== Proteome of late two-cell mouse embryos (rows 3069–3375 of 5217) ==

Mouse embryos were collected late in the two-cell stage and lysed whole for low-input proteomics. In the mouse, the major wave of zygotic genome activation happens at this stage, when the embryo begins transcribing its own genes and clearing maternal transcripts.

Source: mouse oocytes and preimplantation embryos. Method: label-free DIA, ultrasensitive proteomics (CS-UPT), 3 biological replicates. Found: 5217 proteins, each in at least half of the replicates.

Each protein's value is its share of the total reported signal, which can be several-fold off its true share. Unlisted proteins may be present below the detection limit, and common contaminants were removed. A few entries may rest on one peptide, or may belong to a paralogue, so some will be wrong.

3069. Rspo2 (R-spondin-2) [Q8BFU0]  27 ppm
3070. Aqr (RNA helicase aquarius) [Q8CFQ3]  27 ppm
3071. Espl1 (Separin) [P60330]  27 ppm
3072. St7 (Suppressor of tumorigenicity 7 protein) [Q99M96]  27 ppm
3073. Aurkaip1 (Small ribosomal subunit protein mS38) [Q9DCJ7]  27 ppm
3074. Piwil1 (Piwi-like protein 1) [Q9JMB7]  27 ppm
3075. Chmp7 (Charged multivesicular body protein 7) [Q8R1T1]  27 ppm
3076. Sf3a2 (Splicing factor 3A subunit 2) [Q62203]  27 ppm
3077. Hk2 (Hexokinase-2) [O08528]  27 ppm
3078. Acot1 (Acyl-coenzyme A thioesterase 1) [O55137]  27 ppm
3079. Bcl2l11 (Bcl-2-like protein 11) [O54918]  27 ppm
3080. Gtf2b (Transcription initiation factor IIB) [P62915]  27 ppm
3081. Q8VCE4 (Uncharacterized protein C9orf40 homolog)  27 ppm
3082. Reep4 (Receptor expression-enhancing protein 4) [Q8K072]  27 ppm
3083. Emc2 (ER membrane protein complex subunit 2) [Q9CRD2]  27 ppm
3084. Dgat1 (Diacylglycerol O-acyltransferase 1) [Q9Z2A7]  27 ppm
3085. Mrps34 (Small ribosomal subunit protein mS34) [Q9JIK9]  27 ppm
3086. Csk (Tyrosine-protein kinase CSK) [P41241]  27 ppm
3087. Ago3 (Protein argonaute-3) [Q8CJF9]  27 ppm
3088. Katnal1 (Katanin p60 ATPase-containing subunit A-like 1) [Q8K0T4]  27 ppm
3089. Gls (Glutaminase kidney isoform, mitochondrial) [D3Z7P3]  27 ppm
3090. Wdr11 (WD repeat-containing protein 11) [Q8K1X1]  27 ppm
3091. Brcc3 (Lys-63-specific deubiquitinase BRCC36) [P46737]  27 ppm
3092. Poli (DNA polymerase iota) [Q6R3M4]  27 ppm
3093. Ccdc117 (Coiled-coil domain-containing protein 117) [Q6PB51]  27 ppm
3094. Exosc6 (Exosome complex component MTR3) [Q8BTW3]  26 ppm
3095. Prkar2a (cAMP-dependent protein kinase type II-alpha regulatory subunit) [P12367]  26 ppm
3096. Rsc1a1 (Regulatory solute carrier protein family 1 member 1) [Q9ER99]  26 ppm
3097. Dnajc21 (DnaJ homolog subfamily C member 21) [E9Q8D0]  26 ppm
3098. Usp36 (Ubiquitin carboxyl-terminal hydrolase 36) [B1AQJ2]  26 ppm
3099. Gmnn (Geminin) [O88513]  26 ppm
3100. Gatad2b (Transcriptional repressor p66-beta) [Q8VHR5]  26 ppm
3101. Fdft1 (Squalene synthase) [P53798]  26 ppm
3102. Ube2e1 (Ubiquitin-conjugating enzyme E2 E1) [P52482]  26 ppm
3103. Camkmt (Calmodulin-lysine N-methyltransferase) [Q3U2J5]  26 ppm
3104. Glt8d1 (Glycosyltransferase 8 domain-containing protein 1) [Q6NSU3]  26 ppm
3105. Otub2 (Ubiquitin thioesterase OTUB2) [Q9CQX0]  26 ppm
3106. Minpp1 (Multiple inositol polyphosphate phosphatase 1) [Q9Z2L6]  26 ppm
3107. Herc4 (Probable E3 ubiquitin-protein ligase HERC4) [Q6PAV2]  26 ppm
3108. Prss35 (Inactive serine protease 35) [Q8C0F9]  26 ppm
3109. Srrm1 (Serine/arginine repetitive matrix protein 1) [Q52KI8]  26 ppm
3110. Coq3 (Ubiquinone biosynthesis O-methyltransferase, mitochondrial) [Q8BMS4]  26 ppm
3111. Tomm20 (Mitochondrial import receptor subunit TOM20 homolog) [Q9DCC8]  26 ppm
3112. Gphn (Gephyrin) [Q8BUV3]  26 ppm
3113. Acacb (Acetyl-CoA carboxylase 2) [E9Q4Z2]  26 ppm
3114. Sfxn5 (Sideroflexin-5) [Q925N0]  26 ppm
3115. Llgl1 (Lethal(2) giant larvae protein homolog 1) [Q80Y17]  26 ppm
3116. Sdhd (Succinate dehydrogenase [ubiquinone] cytochrome b small subunit, mitochondrial) [Q9CXV1]  26 ppm
3117. Prpf38b (Pre-mRNA-splicing factor 38B) [Q80SY5]  26 ppm
3118. Pip5k1a (Phosphatidylinositol 4-phosphate 5-kinase type-1 alpha) [P70182]  26 ppm
3119. Tdrd7 (Tudor domain-containing protein 7) [Q8K1H1]  26 ppm
3120. Nemp1 (Nuclear envelope integral membrane protein 1) [Q6ZQE4]  26 ppm
3121. Lamtor3 (Ragulator complex protein LAMTOR3) [O88653]  26 ppm
3122. Bik (Bcl-2-interacting killer) [O70337]  26 ppm
3123. Plpp3 (Phospholipid phosphatase 3) [Q99JY8]  26 ppm
3124. Ap3d1 (AP-3 complex subunit delta-1) [O54774]  26 ppm
3125. Stard7 (StAR-related lipid transfer protein 7, mitochondrial) [Q8R1R3]  26 ppm
3126. Ppp2r2a (Serine/threonine-protein phosphatase 2A 55 kDa regulatory subunit B alpha isoform) [Q6P1F6]  26 ppm
3127. Oser1 (Oxidative stress-responsive serine-rich protein 1) [Q9D722]  26 ppm
3128. Skt (Sickle tail protein) [A2AQ25]  26 ppm
3129. Oog2 (Oogenesin-2) [Q7TPX8]  26 ppm
3130. Oxct2b/Oxct2a (Succinyl-CoA:3-ketoacid coenzyme A transferase 2B, mitochondrial) [Q9ESL0]  26 ppm
3131. Pole3 (DNA polymerase epsilon subunit 3) [Q9JKP7]  26 ppm
3132. Kctd3 (BTB/POZ domain-containing protein KCTD3) [Q8BFX3]  26 ppm
3133. Plp2 (Proteolipid protein 2) [Q9R1Q7]  26 ppm
3134. Kyat3 (Kynurenine--oxoglutarate transaminase 3) [Q71RI9]  26 ppm
3135. Nop58 (Nucleolar protein 58) [Q6DFW4]  26 ppm
3136. Ankrd27 (Ankyrin repeat domain-containing protein 27) [Q3UMR0]  26 ppm
3137. Rnf11 (RING finger protein 11) [Q9QYK7]  26 ppm
3138. Agk (Acylglycerol kinase, mitochondrial) [Q9ESW4]  26 ppm
3139. Cyp46a1 (Cholesterol 24-hydroxylase) [Q9WVK8]  26 ppm
3140. Slc7a5 (Large neutral amino acids transporter small subunit 1) [Q9Z127]  26 ppm
3141. Clip1 (CAP-Gly domain-containing linker protein 1) [Q922J3]  26 ppm
3142. Chd1l (Chromodomain-helicase-DNA-binding protein 1-like) [Q9CXF7]  26 ppm
3143. Gstz1 (Maleylacetoacetate isomerase) [Q9WVL0]  26 ppm
3144. Prpf31 (U4/U6 small nuclear ribonucleoprotein Prp31) [Q8CCF0]  26 ppm
3145. Ppp1r11 (E3 ubiquitin-protein ligase PPP1R11) [Q8K1L5]  26 ppm
3146. Anxa2 (Annexin A2) [P07356]  26 ppm
3147. Tanc1 (Protein TANC1) [Q0VGY8]  26 ppm
3148. Commd3 (COMM domain-containing protein 3) [Q63829]  26 ppm
3149. Efcab14 (EF-hand calcium-binding domain-containing protein 14) [Q8BGQ6]  26 ppm
3150. Slc2a1 (Solute carrier family 2, facilitated glucose transporter member 1) [P17809]  26 ppm
3151. Q9D9H8 (Mitochondrial protein C2orf69 homolog)  26 ppm
3152. Pacs2 (Phosphofurin acidic cluster sorting protein 2) [Q3V3Q7]  26 ppm
3153. Tmem42 (Transmembrane protein 42) [Q9CR22]  26 ppm
3154. Rps6ka6 (Ribosomal protein S6 kinase alpha-6) [Q7TPS0]  26 ppm
3155. Tbc1d23 (TBC1 domain family member 23) [Q8K0F1]  26 ppm
3156. Rtn4 (Reticulon-4) [Q99P72]  26 ppm
3157. Gar1 (H/ACA ribonucleoprotein complex subunit 1) [Q9CY66]  26 ppm
3158. Slc9a3 (Sodium/hydrogen exchanger 3) [G3X939]  26 ppm
3159. Farp1 (FERM, ARHGEF and pleckstrin domain-containing protein 1) [F8VPU2]  26 ppm
3160. Brat1 (Integrator complex assembly factor BRAT1) [Q8C3R1]  26 ppm
3161. Wwp2 (NEDD4-like E3 ubiquitin-protein ligase WWP2) [Q9DBH0]  26 ppm
3162. Vasp (Vasodilator-stimulated phosphoprotein) [P70460]  26 ppm
3163. Scmh1 (Polycomb protein SCMH1) [Q8K214]  25 ppm
3164. Gnb1 (Guanine nucleotide-binding protein G(I)/G(S)/G(T) subunit beta-1) [P62874]  25 ppm
3165. Sf3b5 (Splicing factor 3B subunit 5) [Q923D4]  25 ppm
3166. Sirt4 (NAD-dependent protein lipoamidase sirtuin-4, mitochondrial) [Q8R216]  25 ppm
3167. Mrps30 (Large ribosomal subunit protein mL65) [Q9D0G0]  25 ppm
3168. Atp5mk (ATP synthase F(0) complex subunit k, mitochondrial) [Q78IK2]  25 ppm
3169. Rab20 (Ras-related protein Rab-20) [P35295]  25 ppm
3170. Gnpnat1 (Glucosamine 6-phosphate N-acetyltransferase) [Q9JK38]  25 ppm
3171. Alg10b (Dol-P-Glc:Glc(2)Man(9)GlcNAc(2)-PP-Dol alpha-1,2-glucosyltransferase) [Q3UGP8]  25 ppm
3172. Ecm1 (Extracellular matrix protein 1) [Q61508]  25 ppm, found in 2 of 3
3173. Eml4 (Echinoderm microtubule-associated protein-like 4) [Q3UMY5]  25 ppm
3174. Crtap (Cartilage-associated protein) [Q9CYD3]  25 ppm
3175. Slc25a11 (Mitochondrial 2-oxoglutarate/malate carrier protein) [Q9CR62]  25 ppm
3176. Nfatc2ip (NFATC2-interacting protein) [O09130]  25 ppm
3177. Mier3 (Mesoderm induction early response protein 3) [Q3UHF3]  25 ppm
3178. Tdrp (Testis development-related protein) [Q8C5P7]  25 ppm
3179. Znf428 (Zinc finger protein 428) [Q8C1M2]  25 ppm
3180. Smarca2 (SWI/SNF-related matrix-associated actin-dependent regulator of chromatin subfamily A member 2) [Q6DIC0]  25 ppm
3181. Hps5 (BLOC-2 complex member HPS5) [P59438]  25 ppm
3182. Map7 (Ensconsin) [O88735]  25 ppm
3183. Nop10 (H/ACA ribonucleoprotein complex subunit 3) [Q9CQS2]  25 ppm
3184. Coa7 (Cytochrome c oxidase assembly factor 7) [Q921H9]  25 ppm
3185. Mrpl22 (Large ribosomal subunit protein uL22m) [Q8BU88]  25 ppm
3186. Srek1 (Splicing regulatory glutamine/lysine-rich protein 1) [Q8BZX4]  25 ppm
3187. Tgs1 (Trimethylguanosine synthase) [Q923W1]  25 ppm
3188. Twf2 (Twinfilin-2) [Q9Z0P5]  25 ppm
3189. Tmem120a (Transmembrane protein 120A) [Q8C1E7]  25 ppm
3190. Sphk2 (Sphingosine kinase 2) [Q9JIA7]  25 ppm
3191. Klhl12 (Kelch-like protein 12) [Q8BZM0]  25 ppm
3192. Tenm4 (Teneurin-4) [Q3UHK6]  25 ppm
3193. Crnkl1 (Crooked neck-like protein 1) [P63154]  25 ppm
3194. Raly (RNA-binding protein Raly) [Q64012]  25 ppm
3195. Rap2b (Ras-related protein Rap-2b) [P61226]  25 ppm
3196. Capn7 (Calpain-7) [Q9R1S8]  25 ppm
3197. Ano10 (Anoctamin-10) [Q8BH79]  25 ppm
3198. Washc5 (WASH complex subunit 5) [Q8C2E7]  25 ppm
3199. Rrp12 (RRP12-like protein) [Q6P5B0]  25 ppm
3200. Pigb (GPI alpha-1,2-mannosyltransferase 3) [Q9JJQ0]  25 ppm
3201. Ubr2 (E3 ubiquitin-protein ligase UBR2) [Q6WKZ8]  25 ppm
3202. Alyref (THO complex subunit 4) [O08583]  25 ppm
3203. Sfr1 (Swi5-dependent recombination DNA repair protein 1 homolog) [Q8BP27]  25 ppm
3204. Znf451 (E3 SUMO-protein ligase ZNF451) [Q8C0P7]  25 ppm
3205. Zc3h18 (Zinc finger CCCH domain-containing protein 18) [Q0P678]  25 ppm
3206. Arfgap2 (ADP-ribosylation factor GTPase-activating protein 2) [Q99K28]  25 ppm
3207. Wdr20 (WD repeat-containing protein 20) [Q9D5R2]  25 ppm
3208. Gcfc2 (Intron Large complex component GCFC2) [Q8BKT3]  25 ppm
3209. Pold1 (DNA polymerase delta catalytic subunit) [P52431]  25 ppm
3210. Vps50 (Syndetin) [Q8CI71]  25 ppm
3211. Yipf4 (Protein YIPF4) [Q8C407]  25 ppm
3212. H2az1/H2az2 (Histone H2A.Z) [P0C0S6]  25 ppm
3213. Pkp1 (Plakophilin-1) [P97350]  25 ppm
3214. Ttc33 (Tetratricopeptide repeat protein 33) [Q9D6K7]  25 ppm
3215. Btbd10 (BTB/POZ domain-containing protein 10) [Q80X66]  25 ppm
3216. Stim1 (Stromal interaction molecule 1) [P70302]  25 ppm
3217. Sec61g (Protein transport protein Sec61 subunit gamma) [P60060]  25 ppm
3218. Chmp3 (Charged multivesicular body protein 3) [Q9CQ10]  25 ppm
3219. Rbm3 (RNA-binding protein 3) [O89086]  25 ppm
3220. Lgalsl2 (Galectin-like protein 2) [Q7TPX9]  25 ppm
3221. Gabpa (GA-binding protein alpha chain) [Q00422]  25 ppm
3222. Bloc1s5 (Biogenesis of lysosome-related organelles complex 1 subunit 5) [Q8R015]  24 ppm
3223. Haus4 (HAUS augmin-like complex subunit 4) [Q8BFT2]  24 ppm
3224. Exosc9 (Exosome complex component RRP45) [Q9JHI7]  24 ppm
3225. Lsg1 (Large subunit GTPase 1 homolog) [Q3UM18]  24 ppm
3226. Mix23 (Protein MIX23) [Q8R3Q6]  24 ppm
3227. Cox7a2 (Cytochrome c oxidase subunit 7A2, mitochondrial) [P48771]  24 ppm
3228. Pold2 (DNA polymerase delta subunit 2) [O35654]  24 ppm
3229. Anks1a (Ankyrin repeat and SAM domain-containing protein 1A) [P59672]  24 ppm
3230. Gnpat (Dihydroxyacetone phosphate acyltransferase) [P98192]  24 ppm
3231. Fbxw11 (F-box/WD repeat-containing protein 11) [Q5SRY7]  24 ppm
3232. Zc3h14 (Zinc finger CCCH domain-containing protein 14) [Q8BJ05]  24 ppm
3233. Rab23 (Ras-related protein Rab-23) [P35288]  24 ppm
3234. Cuta (Protein CutA) [Q9CQ89]  24 ppm
3235. Hsf2bp (Heat shock factor 2-binding protein) [Q9D4G2]  24 ppm
3236. Zc3h11a (Zinc finger CCCH domain-containing protein 11A) [Q6NZF1]  24 ppm
3237. Gmppa (Mannose-1-phosphate guanylyltransferase regulatory subunit alpha) [Q922H4]  24 ppm
3238. Stx18 (Syntaxin-18) [Q8VDS8]  24 ppm
3239. Mrtfb (Myocardin-related transcription factor B) [P59759]  24 ppm
3240. Nhsl1 (NHS-like protein 1) [Q8CAF4]  24 ppm
3241. Stk4 (Serine/threonine-protein kinase 4) [Q9JI11]  24 ppm
3242. Cdkn2aip (CDKN2A-interacting protein) [Q8BI72]  24 ppm
3243. Trappc4 (Trafficking protein particle complex subunit 4) [Q9ES56]  24 ppm
3244. Rwdd1 (RWD domain-containing protein 1) [Q9CQK7]  24 ppm
3245. Zbtb18 (Zinc finger and BTB domain-containing protein 18) [Q9WUK6]  24 ppm
3246. Ago2 (Protein argonaute-2) [Q8CJG0]  24 ppm
3247. Lonp2 (Lon protease homolog 2, peroxisomal) [Q9DBN5]  24 ppm
3248. Col6a5 (Collagen alpha-5(VI) chain) [A6H584]  24 ppm
3249. Mrpl11 (Large ribosomal subunit protein uL11m) [Q9CQF0]  24 ppm
3250. Cstf2t (Cleavage stimulation factor subunit 2 tau variant) [Q8C7E9]  24 ppm
3251. Kif18b (Kinesin-like protein KIF18B) [Q6PFD6]  24 ppm
3252. Fnbp4 (Formin-binding protein 4) [Q6ZQ03]  24 ppm
3253. Agr3 (Anterior gradient protein 3) [Q8R3W7]  24 ppm
3254. Tmem97 (Sigma intracellular receptor 2) [Q8VD00]  24 ppm
3255. Mib1 (E3 ubiquitin-protein ligase MIB1) [Q80SY4]  24 ppm
3256. Rtn4ip1 (NAD(P)H oxidoreductase RTN4IP1, mitochondrial) [Q924D0]  24 ppm
3257. Cbx2 (Chromobox protein homolog 2) [P30658]  24 ppm
3258. Slc38a10 (Solute carrier family 38 member 10) [Q5I012]  24 ppm
3259. Exoc8 (Exocyst complex component 8) [Q6PGF7]  24 ppm
3260. Trip10 (Cdc42-interacting protein 4) [Q8CJ53]  24 ppm
3261. Dop1a (Protein DOP1A) [Q8BL99]  24 ppm
3262. Dctd (Deoxycytidylate deaminase) [Q8K2D6]  24 ppm
3263. Ddx24 (ATP-dependent RNA helicase DDX24) [Q9ESV0]  24 ppm
3264. Ubr7 (Putative E3 ubiquitin-protein ligase UBR7) [Q8BU04]  24 ppm
3265. Hdac2 (Histone deacetylase 2) [P70288]  24 ppm
3266. Polr2c (DNA-directed RNA polymerase II subunit RPB3) [P97760]  24 ppm
3267. Nsun5 (28S rRNA (cytosine-C(5))-methyltransferase) [Q8K4F6]  24 ppm
3268. Rpia (Ribose-5-phosphate isomerase) [P47968]  24 ppm
3269. Ilf3 (Interleukin enhancer-binding factor 3) [Q9Z1X4]  24 ppm
3270. Tdp2 (Tyrosyl-DNA phosphodiesterase 2) [Q9JJX7]  24 ppm
3271. Slc27a4 (Long-chain fatty acid transport protein 4) [Q91VE0]  24 ppm
3272. Sltm (SAFB-like transcription modulator) [Q8CH25]  24 ppm
3273. Snupn (Snurportin-1) [Q80W37]  24 ppm
3274. Xpnpep3 (Xaa-Pro aminopeptidase 3) [B7ZMP1]  24 ppm
3275. Maea (E3 ubiquitin-protein transferase MAEA) [Q4VC33]  24 ppm
3276. Trappc12 (Trafficking protein particle complex subunit 12) [Q8K2L8]  24 ppm
3277. Alg8 (Dolichyl pyrophosphate Glc1Man9GlcNAc2 alpha-1,3-glucosyltransferase) [Q6P8H8]  24 ppm, found in 2 of 3
3278. Eif2d (Eukaryotic translation initiation factor 2D) [Q61211]  24 ppm
3279. Cnpy2 (Protein canopy homolog 2) [Q9QXT0]  24 ppm
3280. Fam13c (Protein FAM13C) [Q9DBR2]  24 ppm
3281. Ltv1 (Protein LTV1 homolog) [Q6NSQ7]  23 ppm
3282. Atp9a (Probable phospholipid-transporting ATPase IIA) [O70228]  23 ppm
3283. Arfip2 (Arfaptin-2) [Q8K221]  23 ppm
3284. Cbl (E3 ubiquitin-protein ligase CBL) [P22682]  23 ppm
3285. Pik3ca (Phosphatidylinositol 4,5-bisphosphate 3-kinase catalytic subunit alpha isoform) [P42337]  23 ppm
3286. Ptbp3 (Polypyrimidine tract-binding protein 3) [Q8BHD7]  23 ppm
3287. Scrn2 (Secernin-2) [Q8VCA8]  23 ppm
3288. Umps (Uridine 5'-monophosphate synthase) [P13439]  23 ppm
3289. Gulo (L-gulonolactone oxidase) [P58710]  23 ppm
3290. Mtres1 (Mitochondrial transcription rescue factor 1) [Q9CQF4]  23 ppm
3291. Ube2j2 (Ubiquitin-conjugating enzyme E2 J2) [Q6P073]  23 ppm
3292. Higd1a (HIG1 domain family member 1A, mitochondrial) [Q9JLR9]  23 ppm
3293. Gdpgp1 (GDP-D-glucose phosphorylase 1) [Q3TLS3]  23 ppm
3294. Cd36 (Platelet glycoprotein 4) [Q08857]  23 ppm
3295. Metap1 (Methionine aminopeptidase 1) [Q8BP48]  23 ppm
3296. Nccrp1 (F-box only protein 50) [G3X9C2]  23 ppm
3297. Palm3 (Paralemmin-3) [A2TJV2]  23 ppm
3298. Gpbp1 (Vasculin) [Q6NXH3]  23 ppm
3299. Luzp1 (Leucine zipper protein 1) [Q8R4U7]  23 ppm
3300. Vps16 (Vacuolar protein sorting-associated protein 16 homolog) [Q920Q4]  23 ppm
3301. Osgep (tRNA N6-adenosine threonylcarbamoyltransferase) [Q8BWU5]  23 ppm
3302. Cmas (N-acylneuraminate cytidylyltransferase) [Q99KK2]  23 ppm
3303. Mycbp2 (E3 ubiquitin-protein ligase MYCBP2) [Q7TPH6]  23 ppm
3304. Ilf2 (Interleukin enhancer-binding factor 2) [Q9CXY6]  23 ppm
3305. Stk25 (Serine/threonine-protein kinase 25) [Q9Z2W1]  23 ppm
3306. Cfap298 (Cilia- and flagella-associated protein 298) [Q8BL95]  23 ppm
3307. Flot2 (Flotillin-2) [Q60634]  23 ppm
3308. Snf8 (Vacuolar-sorting protein SNF8) [Q9CZ28]  23 ppm
3309. Eed (Polycomb protein EED) [Q921E6]  23 ppm
3310. Tpm4 (Tropomyosin alpha-4 chain) [Q6IRU2]  23 ppm
3311. Il1rap (Interleukin-1 receptor accessory protein) [Q61730]  23 ppm
3312. Spns1 (Protein spinster homolog 1) [Q8R0G7]  23 ppm
3313. Yif1b (Protein YIF1B) [Q9CX30]  23 ppm
3314. Alg2 (Alpha-1,3/1,6-mannosyltransferase ALG2) [Q9DBE8]  23 ppm
3315. Ulk1 (Serine/threonine-protein kinase ULK1) [O70405]  23 ppm
3316. Gja4 (Gap junction alpha-4 protein) [P28235]  23 ppm
3317. Ndufb7 (NADH dehydrogenase [ubiquinone] 1 beta subcomplex subunit 7) [Q9CR61]  23 ppm
3318. Xpnpep1 (Xaa-Pro aminopeptidase 1) [Q6P1B1]  23 ppm
3319. Aarsd1 (Alanyl-tRNA editing protein Aarsd1) [Q3THG9]  23 ppm
3320. Tp53rkb (EKC/KEOPS complex subunit Tp53rkb) [Q99PW4]  23 ppm, found in 2 of 3
3321. Ccdc12 (Coiled-coil domain-containing protein 12) [Q8R344]  23 ppm
3322. Phc2 (Polyhomeotic-like protein 2) [Q9QWH1]  23 ppm
3323. Acin1 (Apoptotic chromatin condensation inducer in the nucleus) [Q9JIX8]  23 ppm
3324. Rcn2 (Reticulocalbin-2) [Q8BP92]  23 ppm
3325. Cxadr (Coxsackievirus and adenovirus receptor homolog) [P97792]  23 ppm
3326. Safb2 (Scaffold attachment factor B2) [Q80YR5]  23 ppm
3327. Osbpl2 (Oxysterol-binding protein-related protein 2) [Q8BX94]  23 ppm, found in 2 of 3
3328. Med22 (Mediator of RNA polymerase II transcription subunit 22) [Q62276]  23 ppm
3329. Rfxap (Regulatory factor X-associated protein) [Q8VCG9]  23 ppm
3330. Cmtm4 (CKLF-like MARVEL transmembrane domain-containing protein 4) [Q8CJ61]  23 ppm
3331. Dph7 (Diphthine methyltransferase) [Q9CYU6]  23 ppm, found in 2 of 3
3332. Jag1 (Protein jagged-1) [Q9QXX0]  23 ppm
3333. Spc24 (Kinetochore protein Spc24) [Q9D083]  23 ppm
3334. Zcchc8 (Zinc finger CCHC domain-containing protein 8) [Q9CYA6]  23 ppm
3335. Slc25a14 (Brain mitochondrial carrier protein 1) [Q9Z2B2]  23 ppm
3336. Med24 (Mediator of RNA polymerase II transcription subunit 24) [Q99K74]  23 ppm
3337. Gpr161 (G-protein coupled receptor 161) [B2RPY5]  23 ppm, found in 2 of 3
3338. Cyth3 (Cytohesin-3) [O08967]  23 ppm
3339. Dcaf1 (DDB1- and CUL4-associated factor 1) [Q80TR8]  23 ppm
3340. Syap1 (Synapse-associated protein 1) [Q9D5V6]  23 ppm
3341. Atp6v0c (V-type proton ATPase 16 kDa proteolipid subunit c) [P63082]  23 ppm
3342. Tsr1 (Pre-rRNA-processing protein TSR1 homolog) [Q5SWD9]  23 ppm
3343. Smpd4 (Sphingomyelin phosphodiesterase 4) [Q6ZPR5]  23 ppm
3344. Hspa14 (Heat shock 70 kDa protein 14) [Q99M31]  23 ppm
3345. Smu1 (WD40 repeat-containing protein SMU1) [Q3UKJ7]  23 ppm
3346. Prpsap2 (Phosphoribosyl pyrophosphate synthase-associated protein 2) [Q8R574]  23 ppm
3347. Gdap1 (Ganglioside-induced differentiation-associated protein 1) [O88741]  23 ppm
3348. Tmem143 (Transmembrane protein 143) [Q8VD26]  23 ppm
3349. Patl1 (Protein PAT1 homolog 1) [Q3TC46]  23 ppm
3350. Mphosph6 (M-phase phosphoprotein 6) [Q9D1Q1]  23 ppm
3351. Prkag1 (5'-AMP-activated protein kinase subunit gamma-1) [O54950]  23 ppm
3352. Utp18 (U3 small nucleolar RNA-associated protein 18 homolog) [Q5SSI6]  23 ppm
3353. Rfc5 (Replication factor C subunit 5) [Q9D0F6]  22 ppm
3354. Mbtd1 (MBT domain-containing protein 1) [Q6P5G3]  22 ppm
3355. Hmga1 (High mobility group protein HMG-I/HMG-Y) [P17095]  22 ppm
3356. Cth (Cystathionine gamma-lyase) [Q8VCN5]  22 ppm
3357. Il10rb (Interleukin-10 receptor subunit beta) [Q61190]  22 ppm, found in 2 of 3
3358. Alg1 (Chitobiosyldiphosphodolichol beta-mannosyltransferase) [Q921Q3]  22 ppm
3359. Raver1 (Ribonucleoprotein PTB-binding 1) [Q9CW46]  22 ppm
3360. Sacs (Sacsin) [Q9JLC8]  22 ppm, found in 2 of 3
3361. Armh3 (Armadillo-like helical domain-containing protein 3) [Q6PD19]  22 ppm
3362. Mrps26 (Small ribosomal subunit protein mS26) [Q80ZS3]  22 ppm
3363. Ccdc93 (Coiled-coil domain-containing protein 93) [Q7TQK5]  22 ppm
3364. Sdad1 (Protein SDA1 homolog) [Q80UZ2]  22 ppm
3365. Ptges2 (Prostaglandin E synthase 2) [Q8BWM0]  22 ppm
3366. Znf830 (Zinc finger protein 830) [Q8R1N0]  22 ppm
3367. Kras (GTPase KRas) [P32883]  22 ppm
3368. Man1b1 (Endoplasmic reticulum mannosyl-oligosaccharide 1,2-alpha-mannosidase) [A2AJ15]  22 ppm
3369. Comtd1 (Catechol O-methyltransferase domain-containing protein 1) [Q8BIG7]  22 ppm
3370. Ftsj3 (pre-rRNA 2'-O-ribose RNA methyltransferase FTSJ3) [Q9DBE9]  22 ppm
3371. Rfc1 (Replication factor C subunit 1) [P35601]  22 ppm
3372. Wrnip1 (ATPase WRNIP1) [Q91XU0]  22 ppm
3373. Rad51 (DNA repair protein RAD51 homolog 1) [Q08297]  22 ppm
3374. Dennd1a (DENN domain-containing protein 1A) [Q8K382]  22 ppm
3375. Ccdc88b (Coiled-coil domain-containing protein 88B) [Q4QRL3]  22 ppm, found in 2 of 3